**EBP (EBP cholestenol delta-isomerase) in Bos taurus**

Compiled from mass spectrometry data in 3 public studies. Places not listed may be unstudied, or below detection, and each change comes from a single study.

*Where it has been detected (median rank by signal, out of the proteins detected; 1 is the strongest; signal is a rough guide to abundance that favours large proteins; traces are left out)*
  blastocyst — rank 1400 of 2300 (1 study)
  granulosa cells — rank 2000 of 4100 (1 study)
  myoblasts — rank 3300 of 4800 (1 study)